== Copper-transporting ATPase (PF3D7_0904900), Plasmodium falciparum [Q8I3A0] ==

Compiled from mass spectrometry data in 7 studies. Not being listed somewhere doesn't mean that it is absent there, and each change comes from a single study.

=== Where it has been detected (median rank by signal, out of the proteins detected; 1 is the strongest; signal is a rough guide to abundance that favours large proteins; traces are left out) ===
- gametocytes | #660 of 4300 (1 study)
- cultured cells (Plasmodium falciparum with Homo sapiens) | #570 of 2500 (1 study)
- cultured cells | #940 of 3800 (2 studies, 880 to 1000)
- asexual blood stage (Plasmodium falciparum with Homo sapiens) | #1700 of 5900 (1 study)
- stage V gametocytes | #1600 of 2300 (1 study)

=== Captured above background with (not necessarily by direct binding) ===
- rapalog vs no rapalog (C-terminal miniTurbo) [streptavidin pull-downs from asynchronous blood-stage Plasmodium falciparum parasites with endogenously tagged AP4 mu subunit and C-terminally fused miniTurbo]: 4.3x (n=2)
- rapalog vs no rapalog (N-terminal miniTurbo) [streptavidin pull-downs from asynchronous blood-stage Plasmodium falciparum parasites with endogenously tagged AP4 mu subunit and N-terminally fused miniTurbo]: 7x (n=2)
- rapalog-induced miniTurbo recruitment to PfVAP vs no rapalog [streptavidin pull-downs from Plasmodium falciparum 3D7 blood-stage parasites expressing 2xFKBP-PfVAP and FRB-miniTurbo]: 2.2x (n=3)